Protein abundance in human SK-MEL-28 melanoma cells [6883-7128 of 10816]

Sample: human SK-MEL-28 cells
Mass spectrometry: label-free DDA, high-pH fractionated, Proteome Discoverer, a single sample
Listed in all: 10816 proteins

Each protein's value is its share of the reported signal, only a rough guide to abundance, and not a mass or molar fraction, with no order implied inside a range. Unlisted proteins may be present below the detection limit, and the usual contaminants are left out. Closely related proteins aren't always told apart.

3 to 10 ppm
AAGAB
ABHD2
ACAP3
ACTR3B
ACTR6
ADAM23
ADCK5
ADD2
AMZ2
ANKRD13C
AP4M1
APOBEC3F
ARHGAP11A
ARHGAP19
ARHGAP27
ARHGEF26
ARID5B
ARNT2
ASB1
ATG4C
ATP8A1
ATXN7L3
B4GALT3
B4GALT7
BAAT
BAD
BAIAP2L2
BCL2L2
BCL7A
BHLHE41
BLTP2
C1orf43
CAMK1D
CAPN5
CCDC71
CCND3
CD58
CDCP1
CDT1
CENPV
CEP152
CEP44
CEP89
CERK
CERS1
CHTF8
CIAO2A
CIB1
CLDND1
CLIP4
CLOCK
CNTNAP1
COQ10B
CSNK1G2
DCAF16
DEPDC1
DEPTOR
DGKD
DHRSX
DOP1A
DPH1
DPP4
DYNC2I2
EEIG1
EFCAB7
EI24
ELAPOR1
ELF2
ETV6
FADS1
FAM241A
FAR2
FASTKD3
FBXL19
FBXO5
FBXW8
FERRY3
FIRRM
FOXF2
FPGS
GALNT3
GCHFR
GGNBP2
GPC6
GRB7
GTF2A2
HASPIN
HMGXB4
HSD17B14
HTRA1
IDUA
IFT140
IFT20
IFT22
IGFBP2
ING4
ITGB6
JAG1
JPH1
KANSL2
KCTD20
KDM5B
KIAA0586
KLHL12
LAMA3
LENG9
LHFPL2
LIN9
LPCAT3
LRATD2
LRMDA
LRRC45
MAGEA10
MAGEC1
MAML1
MAN1A1
MANEA
MAOB
MAP4K2
MBIP
MBTPS1
MBTPS2
MCRIP1
MCTP2
MCUB
MED31
MED9
METTL2B
MFHAS1
MTARC1
MTG2
MTM1
MUC5B
MUS81
NAA80
NBEA
NCBP2AS2
NDUFA11
NEBL
NECTIN3
NEFL
NOCT
NPRL3
NR1D2
NRBP2
NRM
ORMDL1
ORMDL3
P3H3
PACC1
PCDH1
PCDH10
PCGF6
PCMTD2
PDLIM3
PEX10
PIAS1
PITPNM2
PLPP2
PNMA1
POC5
PODXL
POLK
POLR3H
POM121C
POMGNT2
PPIP5K1
PPP1R1B
PPP2R2D
PRMT6
PSMB10
PTOV1
RAB28
RAB33B
RAB3IL1
RALGAPA1
RALGAPA2
RASSF3
RDH10
REPS2
RNF7
RPS6KB2
RUSC2
SCML4
SDCCAG8
SFMBT2
SHQ1
SIMC1
SINHCAF
SIRT3
SKA1
SLC19A2
SLC25A28
SLC25A29
SLC25A42
SLC7A6
SLC7A6OS
SLIT2
SNRK
SP140L
SPNS1
SPOCK2
SPP1
SPRY1
SS18
ST3GAL1
STON2
STX11
TADA2B
TAF9B
TARS3
TBC1D30
TBCK
TBP
TEPSIN
TFDP1
TFE3
TIMM10B
TMEM106A
TMEM131L
TMEM161B
TMEM223
TMEM62
TNFRSF10B
TNK1
TNS4
TPCN1
TRAPPC2B
TRAPPC2L
TRAPPC6A
TRIM44
TRMT13
TSKU
TUBAL3
TUBB8
TUSC2
UPK3BL2
USP22
WASHC2C
WDR35
WDR76
YIF1A
ZFPM1
ZNF385A
ZNF526
ZNF696